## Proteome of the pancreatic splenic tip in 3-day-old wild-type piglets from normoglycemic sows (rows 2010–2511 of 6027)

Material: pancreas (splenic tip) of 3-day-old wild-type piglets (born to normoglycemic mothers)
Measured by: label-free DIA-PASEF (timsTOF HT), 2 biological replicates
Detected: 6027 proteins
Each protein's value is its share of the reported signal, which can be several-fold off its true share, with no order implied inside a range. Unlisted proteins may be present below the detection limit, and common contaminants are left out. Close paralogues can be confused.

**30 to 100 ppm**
A0A287BH28 (Ig-like domain-containing protein); A0A5G2QKX6 (Cleavage/polyadenylation specificity factor A subunit C-terminal domain-containing protein); A0A8W4FK41 (EGF-like domain-containing protein); A0A8W4FNF1 (Tankyrase 1-binding protein C-terminal domain-containing protein); ABCF3 (ATP binding cassette subfamily F member 3); ABR (Active breakpoint cluster region-related protein); ABRAXAS2 (Abraxas 2, BRISC complex subunit); ACADL (Long-chain specific acyl-CoA dehydrogenase, mitochondrial); ACBD5 (Acyl-CoA-binding domain-containing protein 5); ACSL1 (Long-chain-fatty-acid--CoA ligase); ACSL3 (long-chain-fatty-acid--CoA ligase); ACTN2 (Actinin alpha 2); ACYP1 (Acylphosphatase-1).
ADAM10 (Disintegrin and metalloproteinase domain-containing protein 10); ADD3 (Adducin 3); ADPGK (ADP dependent glucokinase); AFDN (Afadin, adherens junction formation factor); AGO2 (Protein argonaute-2); AGO3 (Protein argonaute-3); AGPAT1 (1-acyl-sn-glycerol-3-phosphate acyltransferase); AGRN (Agrin); AKAP12 (A-kinase anchoring protein 12); ALAD (Delta-aminolevulinic acid dehydratase); ALDOC (Fructose-bisphosphate aldolase); ALG9 (Mannosyltransferase); AMDHD2 (N-acetylglucosamine-6-phosphate deacetylase).
AMT (Aminomethyltransferase); ANK3 (Ankyrin-3); ANKHD1 (Ankyrin repeat and KH domain containing 1); ANKRD50 (Ankyrin repeat domain containing 50); ANP32E (Acidic leucine-rich nuclear phosphoprotein 32 family member); ANXA10 (Annexin A10); APOBEC2 (Apolipoprotein B mRNA editing enzyme catalytic subunit 2); APOOL (MICOS complex subunit); ARAF (Serine/threonine-protein kinase A-Raf); ARFGAP2 (ADP-ribosylation factor GTPase-activating protein 2); ARFGEF3 (ARFGEF family member 3); ARL1 (ADP-ribosylation factor-like protein 1); ARMC1 (Armadillo repeat-containing protein 1).
ARPC1B (Actin-related protein 2/3 complex subunit); ARPIN (Arpin); ARSA (Arylsulfatase A); ASPH (Aspartate beta-hydroxylase); ATF7IP (Activating transcription factor 7 interacting protein); ATG3 (Ubiquitin-like-conjugating enzyme ATG3); ATP6V1C1 (V-type proton ATPase subunit C); ATP6V1D (V-type proton ATPase subunit D); ATPAF1 (ATP synthase mitochondrial F1 complex assembly factor 1); ATXN10 (Ataxin-10); ATXN2 (Ataxin 2); BABAM2 (BRISC and BRCA1-A complex member 2); BASP1 (Brain abundant membrane attached signal protein 1).
BCAS2 (Pre-mRNA-splicing factor SPF27); BCKDK (Protein-serine/threonine kinase); BCL2L13 (BCL2 like 13); BCLAF1 (BCL2 associated transcription factor 1); BNIP1 (BCL2 interacting protein 1); BRCC3 (Lys-63-specific deubiquitinase); C2H11orf68 (Chromosome 2 C11orf68 homolog); C9H1orf116 (Chromosome 9 C1orf116 homolog); CARM1 (Histone-arginine methyltransferase CARM1); CASKIN2 (CASK interacting protein 2); CASP7 (Caspase 7); CCDC134 (Coiled-coil domain containing 134); CCDC25 (Coiled-coil domain-containing protein 25).
CD2BP2 (CD2 antigen cytoplasmic tail-binding protein 2); CD44 (CD44 antigen); CDC73 (Cell division cycle 73); CELF1 (CUGBP Elav-like family member 1); CFB (Complement factor B); CFDP1 (Craniofacial development protein 1); CFL2 (Cofilin-2); CHCHD6 (Coiled-coil-helix-coiled-coil-helix domain containing 6); CHD4 (DNA helicase); CHERP (Calcium homeostasis endoplasmic reticulum protein); CHKB (ethanolamine kinase); CHORDC1 (Cysteine and histidine-rich domain-containing protein 1); CIAPIN1 (Anamorsin).
CKAP5 (Cytoskeleton associated protein 5); CLUH (Clustered mitochondria protein homolog); CLYBL (Citramalyl-CoA lyase); CMTR1 (Cap-specific mRNA (nucleoside-2'-O-)-methyltransferase 1); CNN1 (Calponin-1); CNOT1 (CCR4-NOT transcription complex subunit 1); CNP (2',3'-cyclic-nucleotide 3'-phosphodiesterase); COA7 (Cytochrome c oxidase assembly factor 7); COBLL1 (Cordon-bleu WH2 repeat protein like 1); COG1 (Conserved oligomeric Golgi complex subunit 1); COG5 (Conserved oligomeric Golgi complex subunit 5); COG7 (Conserved oligomeric Golgi complex subunit 7); COMTD1 (Catechol O-methyltransferase domain-containing protein 1).
COPG2 (Coatomer subunit gamma); COPS7A (COP9 signalosome subunit 7A); COPS8 (COP9 signalosome subunit 8); COQ7 (5-demethoxyubiquinone hydroxylase, mitochondrial); COTL1 (Coactosin like F-actin binding protein 1); COX7A2L (Cytochrome c oxidase subunit 7A2 like); CPPED1 (Serine/threonine-protein phosphatase CPPED1); CPSF2 (Cleavage and polyadenylation specificity factor subunit 2); CPSF4 (Cleavage and polyadenylation specificity factor subunit 4); CREB1 (cAMP responsive element binding protein 1); CRIP2 (Cysteine-rich protein 2); CSAD (Cysteine sulfinic acid decarboxylase); CSTB (Cystatin-B).
CSTF1 (Cleavage stimulation factor 50 kDa subunit); CSTF2 (Cleavage stimulation factor subunit 2); CSTF3 (Cleavage stimulation factor subunit 3); CTBS (Chitobiase); CTPS2 (CTP synthase); CTSC (Dipeptidyl peptidase 1); CUL4B (Cullin 4B); CUL5 (Cullin-5); CXADR (CXADR Ig-like cell adhesion molecule); CYB5R1 (cytochrome-b5 reductase); DARS2 (Aspartyl-tRNA synthetase 2, mitochondrial); DCPS (m7GpppX diphosphatase); DCTN4 (Dynactin subunit 4).
DCTN5 (Dynactin subunit 5); DDX18 (ATP-dependent RNA helicase); DDX20 (RNA helicase); DDX23 (RNA helicase); DDX39A (RNA helicase); DDX42 (RNA helicase); DEPTOR (DEP domain containing MTOR interacting protein); DES (Desmin); DHODH (Dihydroorotate dehydrogenase (quinone), mitochondrial); DHX36 (RNA helicase); DIABLO (Direct IAP-binding protein with low pI); DIS3 (DIS3 homolog, exosome endoribonuclease and 3'-5' exoribonuclease); DNAJC10 (DnaJ homolog subfamily C member 10).
DNAJC7 (DnaJ heat shock protein family (Hsp40) member C7); DNAJC8 (DnaJ heat shock protein family (Hsp40) member C8); DNM1L (Dynamin-1-like protein); DNTTIP2 (Deoxynucleotidyltransferase terminal interacting protein 2); DOCK1 (Dedicator of cytokinesis 1); DOHH (Deoxyhypusine hydroxylase); DR1 (Protein Dr1); DUS3L (tRNA-dihydrouridine(47) synthase); DUSP3 (Dual specificity protein phosphatase); ECH1 (Enoyl-CoA hydratase 1); ECHDC2 (Enoyl-CoA hydratase domain containing 2); ECI2 (Enoyl-CoA delta isomerase 2); EDC4 (Enhancer of mRNA-decapping protein 4).
EFL1 (Elongation factor like GTPase 1); EI24 (EI24 autophagy associated transmembrane protein); EIF2B1 (Translation initiation factor eIF2B subunit alpha); EIF2B4 (Translation initiation factor eIF2B subunit delta); EIF2B5 (Translation initiation factor eIF2B subunit epsilon); EIF4E2 (Eukaryotic translation initiation factor 4E family member 2); EIPR1 (EARP and GARP complex-interacting protein 1); EMC6 (ER membrane protein complex subunit 6); EMILIN1 (Elastin microfibril interfacer 1); ENDOG (Endonuclease); ENO2 (phosphopyruvate hydratase); ENOPH1 (Enolase-phosphatase E1); EPN1 (Epsin 1).
EPS8L2 (EPS8 like 2); ERO1A (ERO1-like protein alpha); ESRP1 (Epithelial splicing regulatory protein 1); EXOSC10 (Exosome component 10); EXOSC6 (Exosome component 6); EXOSC8 (Ribosomal RNA-processing protein 43); EXOSC9 (Exosome complex component RRP45); F12 (Coagulation factor XII); FAF1 (Fas associated factor 1); FAF2 (FAS-associated factor 2); FAM120A (Constitutive coactivator of PPAR-gamma-like protein 1 isoform b); FAM151B (Family with sequence similarity 151 member B); FAM18B1 (Golgi apparatus membrane protein TVP23 homolog).
FARP1 (FERM, ARHGEF and pleckstrin domain-containing protein 1); FCSK (Fucose kinase); FERMT2 (FERM domain containing kindlin 2); FGD3 (FYVE, RhoGEF and PH domain containing 3); FIP1L1 (Pre-mRNA 3'-end-processing factor FIP1); FIS1 (Mitochondrial fission 1 protein); FKBP8 (peptidylprolyl isomerase); FLOT2 (Flotillin); FN3KRP (protein-ribulosamine 3-kinase); GALNT7 (Polypeptide N-acetylgalactosaminyltransferase); GATC (Glutamyl-tRNA(Gln) amidotransferase subunit C, mitochondrial); GBA3 (Glucosylceramidase beta 3); GFM1 (Elongation factor G, mitochondrial).
GGA2 (Golgi associated, gamma adaptin ear containing, ARF binding protein 2); GGACT (Gamma-glutamylaminecyclotransferase); GGCT (gamma-glutamylcyclotransferase); GGCX (Gamma-glutamyl carboxylase); GLS2 (glutaminase); GLT8D1 (Glycosyltransferase 8 domain-containing protein 1); GLYCTK (Glycerate kinase); GLYR1 (Cytokine-like nuclear factor N-PAC); GNAO1 (Guanine nucleotide-binding protein G(o) subunit alpha); GNAZ (G protein subunit alpha z); GNG12 (Guanine nucleotide-binding protein subunit gamma); GON7 (EKC/KEOPS complex subunit GON7); GORASP2 (Golgi reassembly stacking protein 2).
GSK3B (Glycogen synthase kinase-3 beta); GSTA1 (Glutathione S-transferase); GUK1 (Guanylate kinase); H6PD (Hexose-6-phosphate dehydrogenase/glucose 1-dehydrogenase); HDGFL2 (Hepatoma-derived growth factor-related protein 2); HEBP1 (Heme-binding protein 1); HERPUD1 (Homocysteine inducible ER protein with ubiquitin like domain 1); HEXA (Beta-hexosaminidase); HGFAC (HGF activator); HMBS (hydroxymethylbilane synthase); HMGCS1 (Hydroxymethylglutaryl-CoA synthase); HNRNPLL (Heteroous nuclear ribonucleoprotein L like); HSD11B2 (11-beta-hydroxysteroid dehydrogenase type 2).
HSPA12A (Heat shock protein family A (Hsp70) member 12A); HTATIP2 (Oxidoreductase HTATIP2); HTATSF1 (HIV-1 Tat specific factor 1); IFI30 (Gamma-interferon-inducible-lysosomal thiol reductase); IGBP1 (Immunoglobulin binding protein 1); IGF2R (Insulin like growth factor 2 receptor); IGFBP7 (Insulin like growth factor binding protein 7); IMPDH1 (Inosine-5'-monophosphate dehydrogenase); INS (Insulin); IPO9 (Importin 9); IQSEC1 (IQ motif and Sec7 domain ArfGEF 1); IRGQ (Immunity related GTPase Q); ISCU (Iron-sulfur cluster assembly enzyme).
ITIH1 (Inter-alpha-trypsin inhibitor heavy chain H1); ITPA (Inosine triphosphate pyrophosphatase); IVD (Isovaleryl-CoA dehydrogenase, mitochondrial); KIF13B (Kinesin family member 13B); KIFAP3 (Kinesin associated protein 3); LA-DRB-d (MHC class II histocompatibility antigen SLA-DRB1); LAGE3 (L antigen family member 3); LGALS2 (Galectin); LIG1 (DNA ligase); LIMA1 (LIM domain and actin-binding protein 1); LIPC (Hepatic triacylglycerol lipase); LOC100154179 (Golgi pH regulator A isoform 1); LOC100156325 (Serpin domain-containing protein).
LOC100157017 (Glyoxylate reductase/hydroxypyruvate reductase); LOC100157391 (Mitochondrial import inner membrane translocase subunit TIM23); LOC100510930 (Tubulin alpha chain); LOC100513601 (Ig-like domain-containing protein); LOC100514282 (PrdX deacylase domain-containing protein 1); LOC100518097 (SH2 domain-containing protein); LOC110257570 (TRPM8 channel-associated factor 2 isoform X1); LOC110259265 (Uncharacterized protein); LPCAT3 (Lysophospholipid acyltransferase 5); LPL (Lipoprotein lipase); LRRC40 (Leucine-rich repeat-containing protein 40); LRRC57 (Leucine rich repeat containing 57); LSM12 (LSM12 homolog).
LTN1 (E3 ubiquitin-protein ligase listerin); LUC7L3 (Luc7-like protein); LXN (Latexin); MACROH2A2 (Core histone macro-H2A); MAGT1 (Magnesium transporter protein 1); MAOA (Amine oxidase [flavin-containing] A); MAPK14 (Mitogen-activated protein kinase 14); MAPKAPK2 (MAPK activated protein kinase 2); MBNL1 (Muscleblind like splicing regulator 1); MBOAT7 (Lysophospholipid acyltransferase 7); MCRIP1 (MAPK regulated corepressor interacting protein 1); ME3 (Malic enzyme); MECP2 (Methyl-CpG binding protein 2).
MFAP2 (Microfibril associated protein 2); MFAP4 (Microfibril associated protein 4); MIA2 (CTAGE family member 5 isoform 8); MINDY1 (Ubiquitin carboxyl-terminal hydrolase); MOV10 (RNA helicase); MRPL19 (Large ribosomal subunit protein bL19m); MRPL46 (Large ribosomal subunit protein mL46); MRPS15 (Small ribosomal subunit protein uS15m); MRPS22 (Mitochondrial ribosomal protein S22); MRPS23 (Mitochondrial ribosomal protein S23); MRPS26 (Small ribosomal subunit protein mS26); MRPS28 (28S ribosomal protein S28, mitochondrial); MTDH (Metadherin).
MTREX (Exosome RNA helicase MTR4); MTX1 (Metaxin-1); NAA10 (N-terminal amino-acid N(alpha)-acetyltransferase NatA); NAA25 (N-alpha-acetyltransferase 25, NatB auxiliary subunit); NAA50 (N-alpha-acetyltransferase 50); NAT10 (RNA cytidine acetyltransferase); NBAS (NBAS subunit of NRZ tethering complex); NCK2 (Cytoplasmic protein); NCOA5 (Nuclear receptor coactivator 5); NCOR1 (Nuclear receptor corepressor 1); NDC1 (Nucleoporin NDC1); NDUFA11 (NADH dehydrogenase [ubiquinone] 1 alpha subcomplex subunit 11); NDUFB5 (NADH dehydrogenase [ubiquinone] 1 beta subcomplex subunit 5, mitochondrial).
NDUFB6 (NADH dehydrogenase [ubiquinone] 1 beta subcomplex subunit 6); NDUFB7 (NADH dehydrogenase [ubiquinone] 1 beta subcomplex subunit 7); NDUFB8 (NADH dehydrogenase [ubiquinone] 1 beta subcomplex subunit 8, mitochondrial); NDUFS4 (NADH dehydrogenase [ubiquinone] iron-sulfur protein 4, mitochondrial); NECAP2 (NECAP endocytosis associated 2); NFIB (Nuclear factor 1); NFU1 (NFU1 iron-sulfur cluster scaffold homolog, mitochondrial); NHERF2 (Na(+)/H(+) exchange regulatory cofactor NHE-RF); NIFK (Nucleolar protein interacting with the FHA domain of MKI67); NIPSNAP1 (Nipsnap homolog 1); NOB1 (RNA-binding protein NOB1); NRDC (Nardilysin convertase); NTPCR (Cancer-related nucleoside-triphosphatase isoform 1).
NUCB1 (Nucleobindin-1); NUDT19 (Acyl-coenzyme A diphosphatase NUDT19); NUDT2 (Bis(5'-nucleosyl)-tetraphosphatase [asymmetrical]); NUP107 (Nuclear pore complex protein); NUP133 (Nucleoporin 133); NUP214 (Nucleoporin 214); OAT (ornithine aminotransferase); OGA (O-GlcNAcase); OGFOD3 (2-oxoglutarate and iron dependent oxygenase domain containing 3); OPLAH (5-oxoprolinase, ATP-hydrolysing); P4HA1 (Prolyl 4-hydroxylase subunit alpha-1); PALLD (Palladin isoform X4); PECAM1 (Platelet endothelial cell adhesion molecule).
PECR (Peroxisomal trans-2-enoyl-CoA reductase); PELO (Protein pelota homolog); PEX5 (Peroxisomal targeting signal 1 receptor); PIEZO1 (Piezo type mechanosensitive ion channel component 1); PIGT (Phosphatidylinositol glycan anchor biosynthesis class T); PIN1 (Peptidyl-prolyl cis-trans isomerase); PITHD1 (PITH domain containing 1); PKIB (cAMP-dependent protein kinase inhibitor beta); PLAA (Phospholipase A-2-activating protein isoform 2); PLS3 (Plastin-3); PLVAP (Plasmalemma vesicle associated protein); PLXNA2 (Plexin A2); PM20D2 (Peptidase M20 domain containing 2).
PNPT1 (polyribonucleotide nucleotidyltransferase); PODXL (Podocalyxin); POLD1 (DNA polymerase); POLR2A (DNA-directed RNA polymerase subunit); POLR2B (DNA-directed RNA polymerase subunit beta); POR (NADPH--cytochrome P450 reductase); POSTN (Periostin); PPCS (Phosphopantothenoylcysteine synthetase); PPIE (Peptidyl-prolyl cis-trans isomerase E); PPIG (peptidylprolyl isomerase); PPM1B (protein-serine/threonine phosphatase); PPM1F (Protein phosphatase, Mg2+/Mn2+ dependent 1F); PPP1R2 (Protein phosphatase inhibitor 2).
PPP2R2A (Serine/threonine-protein phosphatase 2A 55 kDa regulatory subunit B alpha isoform); PPP2R5D (Serine/threonine-protein phosphatase 2A 56 kDa regulatory subunit); PPP3CC (Serine/threonine-protein phosphatase); PPP4R3B (Protein phosphatase 4 regulatory subunit 3B); PPP5C (Serine/threonine-protein phosphatase); PRKAA1 (Acetyl-CoA carboxylase kinase); PRKCA (Protein kinase C); PRPF3 (U4/U6 small nuclear ribonucleoprotein Prp3); PRPF4 (Pre-mRNA processing factor 4); PRPSAP1 (Phosphoribosyl pyrophosphate synthetase associated protein 1); PRRC2C (Proline rich coiled-coil 2C); PSMF1 (Proteasome inhibitor PI31 subunit); PSPH (Phosphoserine phosphatase).
PTDSS1 (Phosphatidylserine synthase); PTMS (Parathymosin); PUS7 (Pseudouridine synthase 7); PXDN (Peroxidasin); QNG1 (Queuosine 5'-phosphate N-glycosylase/hydrolase); QRSL1 (Glutamyl-tRNA(Gln) amidotransferase subunit A, mitochondrial); QSOX1 (Sulfhydryl oxidase); RAB33B (RAB33B, member RAS onco family); RAB35 (RAB35, member RAS oncogene family); RABEP2 (Rab GTPase-binding effector protein 2); RABIF (RAB interacting factor); RAD21 (Double-strand-break repair protein rad21 homolog); RAD23B (UV excision repair protein RAD23).
RAP1GDS1 (Rap1 GTPase-GDP dissociation stimulator 1); RAVER1 (Ribonucleoprotein, PTB binding 1); RBM22 (Pre-mRNA-splicing factor RBM22); RBP4 (Retinol-binding protein); RCC1L (RCC1 like); REEP4 (Receptor expression-enhancing protein); RFC5 (Replication factor C subunit 5); RHOG (Ras homolog family member G); RHOT1 (Mitochondrial Rho GTPase); RHPN2 (Rhophilin-2); RING1 (RING-type E3 ubiquitin transferase); RIOX2 (Bifunctional lysine-specific demethylase and histidyl-hydroxylase); RNMT (mRNA cap guanine-N7 methyltransferase).
RPA2 (Replication factor A protein 2); RPIA (Ribose-5-phosphate isomerase); RPS6KA3 (Ribosomal protein S6 kinase); RPS6KB1 (Ribosomal protein S6 kinase); RRAGC (Ras-related GTP-binding protein); RRP9 (Ribosomal RNA processing 9, U3 small nucleolar RNA binding protein); RUFY1 (RUN and FYVE domain containing 1); RWDD4 (RWD domain containing 4); S100A8 (Protein S100); SAFB2 (Scaffold attachment factor B2); SART1 (Spliceosome associated factor 1, recruiter of U4/U6.U5 tri-snRNP); SART3 (Spliceosome associated factor 3, U4/U6 recycling protein); SCAMP3 (Secretory carrier-associated membrane protein).
SDCBP (Syndecan binding protein); SDF2 (Stromal cell derived factor 2); SDSL (L-serine ammonia-lyase); SELENOF (Selenoprotein F); SELENOS (Selenoprotein S); SEPTIN6 (Septin); SF3B6 (Splicing factor 3B subunit 6); SH3BGRL (SH3 domain-binding glutamic acid-rich-like protein); SH3GL2 (SH3 domain containing GRB2 like 2, endophilin A1); SH3GLB2 (Endophilin-B2); SHROOM2 (Shroom family member 2); SHTN1 (Shootin-1); SIRT5 (NAD-dependent protein deacylase sirtuin-5, mitochondrial).
SKIC3 (SKI3 subunit of superkiller complex); SLC25A10 (Solute carrier family 25 member 10); SLC25A12 (Solute carrier family 25 member 12); SLC25A15 (Solute carrier family 25 member 15); SLC25A20 (Mitochondrial carnitine/acylcarnitine carrier protein); SLC2A5 (Solute carrier family 2, facilitated glucose transporter member 5); SLC33A1 (Acetyl-coenzyme A transporter 1); SLC39A14 (Metal cation symporter ZIP14); SLC4A4 (Anion exchange protein); SLIRP (SRA stem-loop interacting RNA binding protein); SMAP1 (Small ArfGAP 1); SMARCA4 (SWI/SNF related, matrix associated, actin dependent regulator of chromatin, subfamily a, member 4); SMARCE1 (SWI/SNF related, matrix associated, actin dependent regulator of chromatin, subfamily e, member 1).
SMC3 (Structural maintenance of chromosomes protein); SNAP29 (Synaptosomal-associated protein 29); SNRPA1 (Small nuclear ribonucleoprotein polypeptide A'); SNX3 (Sorting nexin-3); SNX4 (Sorting nexin-4); SOD3 (Superoxide dismutase); SON (SON DNA and RNA binding protein); SORBS2 (Sorbin and SH3 domain containing 2); SORT1 (Sortilin 1); SPAG7 (Sperm-associated antigen 7); SRA1 (Steroid receptor RNA activator 1); SRC (Tyrosine-protein kinase); SRSF5 (Serine and arginine rich splicing factor 5).
STAT5B (Signal transducer and activator of transcription); STK4 (Serine/threonine-protein kinase 4); STRN (Striatin); STRN3 (Striatin 3); STX18 (Syntaxin-18); STXBP2 (Syntaxin-binding protein 2); SUCO (SUN domain containing ossification factor); SUMF2 (Sulfatase modifying factor 2); SUN2 (Sad1 and UNC84 domain containing 2); SUPT16H (FACT complex subunit); SYN3 (Synapsin III); SYTL1 (Synaptotagmin like 1); TATDN1 (Deoxyribonuclease TATDN1).
TBC1D15 (TBC1 domain family member 15); TBC1D17 (TBC1 domain family member 17); TBXAS1 (Thromboxane-A synthase); TCOF1 (Treacle ribosome biosis factor 1); TEP1 (Telomerase associated protein 1); TGM2 (Protein-glutamine gamma-glutamyltransferase 2); THBS4 (Thrombospondin 4); THOC1 (THO complex subunit 1); THOC3 (THO complex subunit 3); THOC5 (THO complex subunit 5); THUMPD3 (THUMP domain containing 3); TIMM44 (Mitochondrial import inner membrane translocase subunit TIM44); TMEM120A (Ion channel TACAN).
TMEM245 (Transmembrane protein 245); TMF1 (TATA element modulatory factor 1); TMX2 (Thioredoxin-related transmembrane protein 2); TNPO3 (Transportin 3); TNXB (Tenascin XB); TOR1AIP1 (Torsin-1A-interacting protein 1); TPD52L1 (TPD52 like 1); TPP1 (Tripeptidyl-peptidase 1); TPPP3 (Tubulin polymerization-promoting protein family member 3); TPR (Nucleoprotein TPR); TSC22D4 (TSC22 domain family member 4); TSFM (Elongation factor Ts, mitochondrial); TSNAX (Translin-associated protein X).
TTC1 (Tetratricopeptide repeat domain 1); TTLL12 (Tubulin tyrosine ligase like 12); TUBB6 (Tubulin beta chain); TUBG1 (Tubulin gamma chain); TXLNG (Gamma-taxilin isoform 1); TXNDC9 (Thioredoxin domain-containing protein 9); TXNRD1 (Thioredoxin reductase 1, cytoplasmic); TYMS (Thymidylate synthase); UBA6 (Ubiquitin like modifier activating enzyme 6); UBAP2L (Ubiquitin associated protein 2 like); UBE2J1 (E2 ubiquitin-conjugating enzyme); UBL5 (Ubiquitin-like protein 5); UBR4 (Ubiquitin protein ligase E3 component n-recognin 4).
UBTF (Upstream binding transcription factor); UEVLD (UEV and lactate/malate dehyrogenase domains); UFSP2 (Ufm1-specific protease 2); UHRF1 (E3 ubiquitin-protein ligase UHRF); UROD (Uroporphyrinogen decarboxylase); USP47 (Ubiquitin carboxyl-terminal hydrolase 47); USP9X (ubiquitinyl hydrolase 1); VPS26B (VPS26, retromer complex component B); WBP11 (WW domain-binding protein 11); WDR3 (WD repeat domain 3); WDR82 (WD repeat domain 82); XPO4 (Exportin-4); XRCC1 (X-ray repair cross complementing 1).
XRN2 (5'-3' exoribonuclease); YBX1 (Y-box-binding protein 1); YKT6 (YKT6 v-SNARE homolog); YLPM1 (YLP motif containing 1); YTHDF3 (YTH domain-containing family protein); ZC3H15 (Zinc finger CCCH domain-containing protein 15); ZFPL1 (Zinc finger protein-like 1); ZNF638 (Zinc finger protein 638).